Title: Beta/gamma crystallin 'Greek key' domain-containing protein (LOC711450) in Macaca mulatta

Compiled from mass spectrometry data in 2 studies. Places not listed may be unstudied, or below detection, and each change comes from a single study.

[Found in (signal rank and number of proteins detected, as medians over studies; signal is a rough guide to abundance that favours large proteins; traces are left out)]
* kidney — no. 3200 of 5900 (1 study)

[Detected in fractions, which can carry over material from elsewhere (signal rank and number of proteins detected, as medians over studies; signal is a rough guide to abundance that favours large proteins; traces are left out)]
* lens nucleus, water-soluble fraction — no. 14 of 180 (1 study)
* lens nucleus, water-insoluble fraction — no. 34 of 270 (1 study)

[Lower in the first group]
* water-insoluble vs water-soluble fraction, young — lens nucleus of female rhesus macaques — 4× (n=4)
* water-insoluble vs water-soluble fraction, old — lens nucleus of female rhesus macaques — 3.9× (n=4)